NDUFAF5 NADH dehydrogenase (ubiquinone) complex I, assembly factor 5 in Sus scrofa

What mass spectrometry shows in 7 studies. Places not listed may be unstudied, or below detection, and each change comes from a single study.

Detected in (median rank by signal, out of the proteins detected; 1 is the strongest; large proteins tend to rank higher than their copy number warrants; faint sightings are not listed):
sperm [rank 890 of 1700 (1 study)]
proximal colon [rank 1600 of 3500 (1 study)]
heart left ventricle [rank 1700 of 3500 (1 study)]
right ventricle [rank 2100 of 5000 (1 study)]
left ventricle [rank 2100 of 5000 (1 study)]
right atrium [rank 2200 of 5200 (1 study)]
left atrium [rank 2300 of 5200 (1 study)]
anterior pituitary cells [rank 3600 of 6400 (1 study)]
pituitary gland [rank 4100 of 6400 (1 study)]
pancreatic ductal organoids [rank 5500 of 8300 (1 study)]